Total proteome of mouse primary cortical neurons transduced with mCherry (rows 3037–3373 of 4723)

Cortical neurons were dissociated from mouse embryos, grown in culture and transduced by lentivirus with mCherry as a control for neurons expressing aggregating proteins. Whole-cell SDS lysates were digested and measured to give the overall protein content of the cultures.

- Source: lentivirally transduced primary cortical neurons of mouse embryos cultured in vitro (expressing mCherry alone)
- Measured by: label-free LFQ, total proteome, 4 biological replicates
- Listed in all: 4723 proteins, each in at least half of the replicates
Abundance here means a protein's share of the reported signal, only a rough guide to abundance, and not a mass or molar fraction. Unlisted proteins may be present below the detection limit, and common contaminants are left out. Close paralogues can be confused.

Rank	Gene	Name	Amount (ppm)	Detected in
3037	Yipf5	Protein YIPF5	21	4/4
3038	Ash2l	Set1/Ash2 histone methyltransferase complex subunit ASH2	21	4/4
3039	Mef2c/Mef2a	Myocyte-specific enhancer factor 2C	21	4/4
3040	Cops7a	COP9 signalosome complex subunit 7a	21	4/4
3041	Sos1	Son of sevenless homolog 1	21	4/4
3042	Rrp9	U3 small nucleolar RNA-interacting protein 2	21	4/4
3043	Papola	Poly(A) polymerase alpha	21	4/4
3044	Atp1b3	Sodium/potassium-transporting ATPase subunit beta-3	21	4/4
3045	Mtatp6	ATP synthase F(0) complex subunit a	21	4/4
3046	Arhgef9	Rho guanine nucleotide exchange factor 9	21	4/4
3047	Brd2	Bromodomain-containing protein 2	21	4/4
3048	Prkci	Protein kinase C iota type	21	4/4
3049	Micu3	Calcium uptake protein 3, mitochondrial	21	4/4
3050	Entpd6	Ectonucleoside triphosphate diphosphohydrolase 6	21	4/4
3051	Ndc1	Nucleoporin NDC1	21	4/4
3052	Aaas	Aladin	21	4/4
3053	Keap1	Kelch-like ECH-associated protein 1	21	4/4
3054	Mprip	Myosin phosphatase Rho-interacting protein	21	4/4
3055	Akt2	RAC-beta serine/threonine-protein kinase	21	4/4
3056	Capn7	Calpain-7	21	4/4
3057	Nifk	MKI67 FHA domain-interacting nucleolar phosphoprotein	21	4/4
3058	Akap12	A-kinase anchor protein 12	21	4/4
3059	Stambp	STAM-binding protein	21	4/4
3060	Dapk1	Death-associated protein kinase 1	21	4/4
3061	Pdpr	Pyruvate dehydrogenase phosphatase regulatory subunit, mitochondrial	21	4/4
3062	Ids	Iduronate 2-sulfatase	21	4/4
3063	Anxa5	Annexin A5	21	4/4
3064	Myo9a	Unconventional myosin-IXa	21	4/4
3065	Mrps21	Small ribosomal subunit protein bS21m	21	3/4
3066	Sik3	Serine/threonine-protein kinase SIK3	21	4/4
3067	Atad5	ATPase family AAA domain-containing protein 5	21	3/4
3068	Plxnc1	Plexin-C1	21	4/4
3069	Pdap1	28 kDa heat- and acid-stable phosphoprotein	21	4/4
3070	Clpb	Mitochondrial disaggregase	20	4/4
3071	Camlg	Guided entry of tail-anchored proteins factor CAMLG	20	4/4
3072	Rabgef1	Rab5 GDP/GTP exchange factor	20	4/4
3073	Lnpk	Endoplasmic reticulum junction formation protein lunapark	20	4/4
3074	Cnr1	Cannabinoid receptor 1	20	4/4
3075	Cers6	Ceramide synthase 6	20	4/4
3076	Fbxw11	F-box/WD repeat-containing protein 11	20	4/4
3077	Dgkz	Diacylglycerol kinase zeta	20	4/4
3078	Sbf2	Myotubularin-related protein 13	20	4/4
3079	Apip	Methylthioribulose-1-phosphate dehydratase	20	4/4
3080	Cfap157	Cilia- and flagella-associated protein 157	20	4/4
3081	Pou3f2/Pou3f3/Pou3f4/…	POU domain, class 3, transcription factor 2	20	4/4
3082	Timm13	Mitochondrial import inner membrane translocase subunit Tim13	20	4/4
3083	Kif5a	Kinesin heavy chain isoform 5A	20	4/4
3084	Myg1	MYG1 exonuclease	20	4/4
3085	Tmem201	Transmembrane protein 201	20	4/4
3086	Pdcd10	Programmed cell death protein 10	20	4/4
3087	Dnajb4	DnaJ homolog subfamily B member 4	20	4/4
3088	Gtf3c3	General transcription factor IIIC, polypeptide 3	20	4/4
3089	Abcf3	ATP-binding cassette sub-family F member 3	20	4/4
3090	Celsr3	Cadherin EGF LAG seven-pass G-type receptor 3	20	4/4
3091	Scamp5	Secretory carrier-associated membrane protein 5	20	4/4
3092	Hint2	Adenosine 5'-monophosphoramidase HINT2	20	4/4
3093	Unc45a	Protein unc-45 homolog A	20	4/4
3094	Fahd2a	Oxaloacetate tautomerase Fahd2a, mitochondrial	20	4/4
3095	Ociad1	OCIA domain-containing protein 1	20	4/4
3096	Osbpl6	Oxysterol-binding protein-related protein 6	20	4/4
3097	Eea1	Early endosome antigen 1	20	4/4
3098	Polr2c	DNA-directed RNA polymerase II subunit RPB3	20	4/4
3099	Ranbp6	Ran-binding protein 6	20	4/4
3100	Smpd1	Sphingomyelin phosphodiesterase	20	4/4
3101	Cntfr	Ciliary neurotrophic factor receptor subunit alpha	20	4/4
3102	Stat3	Signal transducer and activator of transcription 3	20	4/4
3103	Acyp1	Acylphosphatase-1	20	4/4
3104	Shc3	SHC-transforming protein 3	20	4/4
3105	Ralb	Ras-related protein Ral-B	20	4/4
3106	Med14	Mediator of RNA polymerase II transcription subunit 14	20	4/4
3107	Itpk1	Inositol-tetrakisphosphate 1-kinase	20	4/4
3108	Akr1b10	aldose reductase	20	4/4
3109	Usp22	Ubiquitin carboxyl-terminal hydrolase 22	20	4/4
3110	Leo1	RNA polymerase-associated protein LEO1	20	3/4
3111	Rbm6	RNA binding motif protein 6	20	4/4
3112	Phldb1	Pleckstrin homology-like domain family B member 1	20	4/4
3113	St8sia3	Alpha-N-acetylneuraminate alpha-2,8-sialyltransferase ST8SIA3	20	4/4
3114	Lyar	Cell growth-regulating nucleolar protein	20	4/4
3115	Efnb3	Ephrin-B3	20	4/4
3116	Polr3a	DNA-directed RNA polymerase	20	4/4
3117	Snx5	Sorting nexin-5	20	4/4
3118	Cbx1	Chromobox protein homolog 1	20	4/4
3119	Atad2b	ATPase family, AAA domain containing 2B	20	4/4
3120	Ensa	Alpha-endosulfine	20	4/4
3121	Acss2	Acetyl-coenzyme A synthetase, cytoplasmic	20	4/4
3122	Chmp2b	Charged multivesicular body protein 2b	20	4/4
3123	Rab3gap1	Rab3 GTPase-activating protein catalytic subunit	20	4/4
3124	Bud31	Protein BUD31 homolog	19	4/4
3125	Dhrs7b	Dehydrogenase/reductase SDR family member 7B	19	4/4
3126	Pitpnc1	Cytoplasmic phosphatidylinositol transfer protein 1	19	4/4
3127	Timm10	Mitochondrial import inner membrane translocase subunit Tim10	19	3/4
3128	Maz	Myc-associated zinc finger protein	19	4/4
3129	Carmil1	F-actin-uncapping protein LRRC16A	19	4/4
3130	Dis3l2	DIS3-like exonuclease 2	19	4/4
3131	Ethe1	Persulfide dioxygenase ETHE1, mitochondrial	19	4/4
3132	Scrib	Protein scribble homolog	19	4/4
3133	Oplah	5-oxoprolinase	19	4/4
3134	Sdhd	Succinate dehydrogenase [ubiquinone] cytochrome b small subunit, mitochondrial	19	4/4
3135	Cpne3	Copine-3	19	4/4
3136	Hsd17b7	3-keto-steroid reductase/17-beta-hydroxysteroid dehydrogenase 7	19	4/4
3137	Usp30	Ubiquitin carboxyl-terminal hydrolase 30	19	4/4
3138	Fat1	FAT atypical cadherin 1	19	3/4
3139	Zfr2	Zinc finger RNA binding protein 2	19	4/4
3140	Utp20	Small subunit processome component 20 homolog	19	4/4
3141	Wdr36	WD repeat domain 36	19	4/4
3142	Plppr2	Phospholipid phosphatase-related protein type 2	19	4/4
3143	Wdr12	Ribosome biogenesis protein WDR12	19	4/4
3144	Pbx1	Pre-B-cell leukemia transcription factor 1	19	4/4
3145	Vcan	Versican core protein	19	4/4
3146	Krr1	KRR1 small subunit processome component homolog	19	4/4
3147	Ass1	Argininosuccinate synthase	19	4/4
3148	Ubr5	E3 ubiquitin-protein ligase UBR5	19	4/4
3149	Grk6	G protein-coupled receptor kinase 6	19	4/4
3150	Bckdhb	2-oxoisovalerate dehydrogenase subunit beta, mitochondrial	19	4/4
3151	Ap1s1	AP-1 complex subunit sigma-1A	19	4/4
3152	Fam91a1	Protein FAM91A1	19	4/4
3153	Eps8	Epidermal growth factor receptor kinase substrate 8	19	4/4
3154	Chd8	Chromodomain-helicase-DNA-binding protein 8	19	4/4
3155	Nucks1	Nuclear ubiquitous casein and cyclin-dependent kinase substrate 1	19	2/4
3156	Pip4k2c	Phosphatidylinositol 5-phosphate 4-kinase type-2 gamma	19	4/4
3157	Cog5	Conserved oligomeric Golgi complex subunit 5	19	4/4
3158	Katnb1	Katanin p80 WD40 repeat-containing subunit B1	19	4/4
3159	Arfgap1	ADP-ribosylation factor GTPase-activating protein 1	19	4/4
3160	Arl15	ADP-ribosylation factor-like protein 15	19	4/4
3161	Tbpl1	TATA box-binding protein-like 1	19	4/4
3162	Aldh1a7	Aldehyde dehydrogenase, cytosolic 1	19	4/4
3163	Apc2	Adenomatous polyposis coli protein 2	19	4/4
3164	Ctnna1	Catenin alpha-1	19	4/4
3165	Rprd1b	Regulation of nuclear pre-mRNA domain-containing protein 1B	19	4/4
3166	Dmac2l	ATP synthase subunit s, mitochondrial	19	4/4
3167	Eny2	Transcription and mRNA export factor ENY2	19	3/4
3168	Maged2	Melanoma-associated antigen D1	19	3/4
3169	Slc12a2	Solute carrier family 12 member 2	19	4/4
3170	Tbck	TBC domain-containing protein kinase-like protein	19	4/4
3171	Gramd4	GRAM domain-containing protein 4	19	3/4
3172	Tsr1	Pre-rRNA-processing protein TSR1 homolog	19	4/4
3173	Ppp2r5a	Serine/threonine-protein phosphatase 2A 56 kDa regulatory subunit alpha isoform	19	4/4
3174	Fdft1	Squalene synthase	19	4/4
3175	Phf2	Lysine-specific demethylase PHF2	19	4/4
3176	Ntmt1	N-terminal Xaa-Pro-Lys N-methyltransferase 1	19	4/4
3177	Cnot2	CCR4-NOT transcription complex subunit 2	19	4/4
3178	Endod1	Endonuclease domain-containing 1 protein	19	4/4
3179	Msto1	Protein misato homolog 1	19	4/4
3180	Cd47	Leukocyte surface antigen CD47	19	4/4
3181	Diras1	GTP-binding protein Di-Ras1	19	4/4
3182	Tbrg4	FAST kinase domain-containing protein 4	19	4/4
3183	Dock4	Dedicator of cytokinesis protein 4	19	4/4
3184	Dlg1	Disks large homolog 1	19	4/4
3185	Dlgap3	Disks large-associated protein 3	19	4/4
3186	Gfod1	Glucose-fructose oxidoreductase domain-containing protein 1	19	4/4
3187	Hccs	Holocytochrome c-type synthase	19	4/4
3188	Trip13	Pachytene checkpoint protein 2 homolog	19	4/4
3189	Khdrbs2	KH domain-containing, RNA-binding, signal transduction-associated protein 2	19	4/4
3190	Pcdhga3	Protocadherin gamma A3	19	4/4
3191	Mrrf	Ribosome-recycling factor, mitochondrial	19	4/4
3192	Raph1	Ras association (RalGDS/AF-6) and pleckstrin homology domains 1	19	4/4
3193	Wdr43	WD repeat-containing protein 43	19	4/4
3194	Ppat	Amidophosphoribosyltransferase	19	4/4
3195	Epha5	Ephrin type-A receptor 5	18	4/4
3196	Smyd3	Histone-lysine N-methyltransferase SMYD3	18	4/4
3197	Ttc9c	Tetratricopeptide repeat protein 9C	18	4/4
3198	Psmg3	Proteasome assembly chaperone 3	18	4/4
3199	Ahctf1	Protein ELYS	18	4/4
3200	Mex3d	RNA-binding protein MEX3D	18	4/4
3201	Necab1	N-terminal EF-hand calcium-binding protein 1	18	4/4
3202	Nudt9	ADP-ribose pyrophosphatase, mitochondrial	18	4/4
3203	Dicer1	Endoribonuclease Dicer	18	4/4
3204	Adam10	Disintegrin and metalloproteinase domain-containing protein 10	18	4/4
3205	Lars2	Probable leucine--tRNA ligase, mitochondrial	18	4/4
3206	Syngr1	Synaptogyrin-1	18	4/4
3207	Phc2	Polyhomeotic-like protein 2	18	4/4
3208	Dmap1	DNA methyltransferase 1-associated protein 1	18	4/4
3209	Tbk1	Serine/threonine-protein kinase TBK1	18	4/4
3210	Ahcyl2	Putative adenosylhomocysteinase 3	18	4/4
3211	Snx18	Sorting nexin-18	18	4/4
3212	Abca3	Phospholipid-transporting ATPase ABCA3	18	4/4
3213	Esyt2	Extended synaptotagmin-2	18	4/4
3214	Slc16a1	Monocarboxylate transporter 1	18	4/4
3215	Smg1	Serine/threonine-protein kinase SMG1	18	4/4
3216	Osbpl2	Oxysterol-binding protein-related protein 2	18	4/4
3217	Thoc7	THO complex subunit 7 homolog	18	4/4
3218	Cplx1	Complexin-1	18	4/4
3219	Rab2b	Ras-related protein Rab-2B	18	4/4
3220	Fez1	Fasciculation and elongation protein zeta-1	18	4/4
3221	Stk38	Serine/threonine-protein kinase 38	18	4/4
3222	Rbx1	E3 ubiquitin-protein ligase RBX1	18	4/4
3223	Rsf1	Remodeling and spacing factor 1	18	4/4
3224	Ppm1b	Protein phosphatase 1B	18	4/4
3225	Slc25a46	Mitochondrial outer membrane protein SLC25A46	18	4/4
3226	Aspscr1	Tether containing UBX domain for GLUT4	18	4/4
3227	Ttc9b	Tetratricopeptide repeat protein 9B	18	4/4
3228	Zmpste24	CAAX prenyl protease 1 homolog	18	4/4
3229	Chid1	Chitinase domain-containing protein 1	18	4/4
3230	Hars2	Histidine--tRNA ligase, mitochondrial	18	4/4
3231	Gpc6	Glypican-6	18	4/4
3232	Arhgap44	Rho GTPase-activating protein 44	18	4/4
3233	Lemd2	LEM domain-containing protein 2	18	4/4
3234	Syne2	Nesprin-2	18	4/4
3235	E9PVY6		18	4/4
3236	Coil	Coilin	18	4/4
3237	Lpgat1	Acyl-CoA:lysophosphatidylglycerol acyltransferase 1	18	4/4
3238	Nup54	Nuclear pore complex protein Nup54	18	4/4
3239	Txndc12	Thioredoxin domain-containing protein 12	18	4/4
3240	Trappc13	Trafficking protein particle complex subunit 13	18	4/4
3241	Pacsin2	Protein kinase C and casein kinase substrate in neurons protein 2	18	4/4
3242	Nlgn2	Neuroligin-2	18	3/4
3243	Efr3b	Protein EFR3 homolog B	18	4/4
3244	Ca2	Carbonic anhydrase 2	18	4/4
3245	Uap1	UDP-N-acetylhexosamine pyrophosphorylase	18	4/4
3246	Spast	Spastin	18	4/4
3247	Efl1	Elongation factor-like GTPase 1	18	4/4
3248	Dmd	Dystrophin	18	4/4
3249	Slc12a9	Solute carrier family 12 member 9	18	4/4
3250	Faf1	FAS-associated factor 1	17	4/4
3251	Tbc1d23	TBC1 domain family member 23	17	4/4
3252	Psmf1	Proteasome inhibitor PI31 subunit	17	4/4
3253	Arvcf	Splicing regulator ARVCF	17	4/4
3254	Dmxl1	DmX-like protein 1	17	4/4
3255	Pip4k2a	Phosphatidylinositol 5-phosphate 4-kinase type-2 alpha	17	4/4
3256	Ldb1	LIM domain-binding protein 1	17	4/4
3257	Csnk1d	Casein kinase I isoform delta	17	4/4
3258	Scamp3	Secretory carrier-associated membrane protein 3	17	4/4
3259	Inpp5f	Phosphatidylinositide phosphatase SAC2	17	4/4
3260	Pmm1	Phosphomannomutase 1	17	4/4
3261	Fam162a	Protein FAM162A	17	4/4
3262	Pnp	Purine nucleoside phosphorylase	17	4/4
3263	Niban2	Protein Niban 2	17	4/4
3264	Stn1	CST complex subunit STN1	17	4/4
3265	Dhodh	Dihydroorotate dehydrogenase (quinone), mitochondrial	17	4/4
3266	Cacnb3	Voltage-dependent L-type calcium channel subunit beta-3	17	4/4
3267	Ehbp1	EH domain-binding protein 1	17	4/4
3268	Cetn2	Centrin-2	17	2/4
3269	Nvl	Nuclear valosin-containing protein-like	17	4/4
3270	Ift22	Intraflagellar transport protein 22 homolog	17	4/4
3271	Plxnd1	Plexin-D1	17	4/4
3272	Ncapg	Non-SMC condensin I complex, subunit G	17	4/4
3273	Mrpl55	Large ribosomal subunit protein mL55	17	4/4
3274	Gabarapl1/Gabarap	Gamma-aminobutyric acid receptor-associated protein-like 1	17	4/4
3275	Tspan6	Tetraspanin-6	17	4/4
3276	Trappc2l	Trafficking protein particle complex subunit 2-like protein	17	4/4
3277	Mpdu1	Mannose-P-dolichol utilization defect 1 protein	17	4/4
3278	Morc2a	ATPase MORC2A	17	4/4
3279	Bccip	BRCA2 and CDKN1A-interacting protein	17	4/4
3280	Adam22	Disintegrin and metalloproteinase domain-containing protein 22	17	4/4
3281	Uros	Uroporphyrinogen-III synthase	17	4/4
3282	Nsd2	Histone-lysine N-methyltransferase NSD2	17	4/4
3283	Grsf1	G-rich sequence factor 1	17	4/4
3284	Hspbp1	Hsp70-binding protein 1	17	4/4
3285	Brk1	Protein BRICK1	17	4/4
3286	Msn	Moesin	17	4/4
3287	Lsm3	U6 snRNA-associated Sm-like protein LSm3	17	4/4
3288	Ppif	Peptidyl-prolyl cis-trans isomerase F, mitochondrial	17	4/4
3289	Rrp1	Ribosomal RNA processing protein 1 homolog A	17	4/4
3290	Mrto4	mRNA turnover protein 4 homolog	17	4/4
3291	Dut	Deoxyuridine 5'-triphosphate nucleotidohydrolase	17	4/4
3292	Iglon5	IgLON family member 5	17	4/4
3293	Atp2c1	Calcium-transporting ATPase type 2C member 1	17	4/4
3294	Sipa1l3	Signal-induced proliferation-associated 1-like protein 3	17	4/4
3295	Acap3	Arf-GAP with coiled-coil, ANK repeat and PH domain-containing protein	17	4/4
3296	Xrcc1	DNA repair protein XRCC1	17	4/4
3297	Srbd1	S1 RNA-binding domain-containing protein 1	17	4/4
3298	Enc1	Ectoderm-neural cortex protein 1	17	4/4
3299	Rufy2	RUN and FYVE domain-containing protein 2	17	4/4
3300	Stk24	Serine/threonine-protein kinase 24	17	4/4
3301	Gramd1a	Protein Aster-A	17	4/4
3302	Plxnb1	Plexin-B1	17	4/4
3303	Usp11	Ubiquitin carboxyl-terminal hydrolase 11	17	4/4
3304	Tmem63b	Mechanosensitive cation channel TMEM63B	17	4/4
3305	Srek1	Splicing regulatory glutamine/lysine-rich protein 1	17	4/4
3306	Vps13c	Intermembrane lipid transfer protein VPS13C	17	4/4
3307	Meis2	Homeobox protein Meis2	17	4/4
3308	Get4	Golgi to ER traffic protein 4 homolog	17	4/4
3309	Ddx20	Probable ATP-dependent RNA helicase DDX20	17	3/4
3310	Thoc6	THO complex subunit 6 homolog	17	4/4
3311	Gatd1	Glutamine amidotransferase-like class 1 domain-containing protein 1	17	4/4
3312	Fibp	Acidic fibroblast growth factor intracellular-binding protein	17	4/4
3313	Nup88	Nuclear pore complex protein Nup88	17	4/4
3314	Acp2	Lysosomal acid phosphatase	17	4/4
3315	Agpat5	1-acyl-sn-glycerol-3-phosphate acyltransferase epsilon	17	4/4
3316	Pom121	Nuclear envelope pore membrane protein POM 121	17	4/4
3317	Dag1	Dystroglycan 1	17	4/4
3318	Zmynd8	Zinc finger, MYND-type containing 8	17	4/4
3319	Stx16	Syntaxin-16	17	4/4
3320	Ubash3b	Ubiquitin-associated and SH3 domain-containing protein B	17	4/4
3321	Kpna2	Importin subunit alpha-1	17	4/4
3322	Thsd7a	Thrombospondin type-1 domain-containing protein 7A	17	4/4
3323	Txlna	Alpha-taxilin	17	4/4
3324	Prkaa1	5'-AMP-activated protein kinase catalytic subunit alpha-1	16	4/4
3325	Kbtbd11	Kelch repeat and BTB domain-containing protein 11	16	4/4
3326	Cog4	Conserved oligomeric Golgi complex subunit 4	16	4/4
3327	Safb2	Scaffold attachment factor B2	16	4/4
3328	Snx16	Sorting nexin-16	16	4/4
3329	Sgtb	Small glutamine-rich tetratricopeptide repeat-containing protein beta	16	4/4
3330	Nfia	Nuclear factor 1 A-type	16	4/4
3331	Ndufb6	NADH dehydrogenase [ubiquinone] 1 beta subcomplex subunit 6	16	4/4
3332	Adgrb3	Adhesion G protein-coupled receptor B3	16	4/4
3333	Mrpl49	Large ribosomal subunit protein mL49	16	4/4
3334	Wasf3	Actin-binding protein WASF3	16	4/4
3335	Nek9	Serine/threonine-protein kinase Nek9	16	4/4
3336	Kif1b	Kinesin-like protein KIF1B	16	4/4
3337	Pcyt1b	Choline-phosphate cytidylyltransferase B	16	4/4
3338	Herc4	Probable E3 ubiquitin-protein ligase HERC4	16	4/4
3339	Gnpda1	Glucosamine-6-phosphate deaminase 1	16	4/4
3340	Psme4	Proteasome activator complex subunit 4	16	4/4
3341	Sin3b	Paired amphipathic helix protein Sin3b	16	4/4
3342	Polr1c	DNA-directed RNA polymerases I and III subunit RPAC1	16	4/4
3343	Tmem65	Transmembrane protein 65	16	4/4
3344	Camk1	Calcium/calmodulin-dependent protein kinase type 1	16	4/4
3345	Zbtb20	Zinc finger and BTB domain-containing protein 20	16	4/4
3346	Scg5	Neuroendocrine protein 7B2	16	4/4
3347	Psmg2	Proteasome assembly chaperone 2	16	4/4
3348	Vwa8	von Willebrand factor A domain-containing protein 8	16	4/4
3349	Fn3krp	Ketosamine-3-kinase	16	4/4
3350	Ahsa2	Activator of 90 kDa heat shock protein ATPase homolog 2	16	4/4
3351	Sec14l1	SEC14-like protein 1	16	4/4
3352	Rfc4	Replication factor C subunit 4	16	4/4
3353	Ptpro	Receptor-type tyrosine-protein phosphatase O	16	4/4
3354	Armcx3	Armadillo repeat-containing X-linked protein 3	16	4/4
3355	Vps37b	Vacuolar protein sorting-associated protein 37B	16	4/4
3356	Rcan1	Calcipressin-1	16	4/4
3357	Gm8730		16	4/4
3358	Ergic2	Endoplasmic reticulum-Golgi intermediate compartment protein 2	16	4/4
3359	Snrk	SNF-related serine/threonine-protein kinase	16	4/4
3360	Ddx27	Probable ATP-dependent RNA helicase DDX27	16	4/4
3361	Ahi1	Jouberin	16	4/4
3362	Map4k3	Mitogen-activated protein kinase kinase kinase kinase 3	16	4/4
3363	Mrpl18	Large ribosomal subunit protein uL18m	16	4/4
3364	Eif4e2	Eukaryotic translation initiation factor 4E type 2	16	4/4
3365	Ecsit	Evolutionarily conserved signaling intermediate in Toll pathway, mitochondrial	16	4/4
3366	Lin7a	Protein lin-7 homolog A	16	4/4
3367	Rps6kb1	Ribosomal protein S6 kinase beta-1	16	3/4
3368	Itch	E3 ubiquitin-protein ligase Itchy	16	4/4
3369	Rmc1	Regulator of MON1-CCZ1 complex	16	4/4
3370	Mrpl57	Large ribosomal subunit protein mL63	16	4/4
3371	Lrsam1	E3 ubiquitin-protein ligase LRSAM1	16	4/4
3372	Zeb2	Zinc finger E-box-binding homeobox 2	16	4/4
3373	Ppp2r1b	Serine/threonine-protein phosphatase 2A 65 kDa regulatory subunit A beta isoform	16	4/4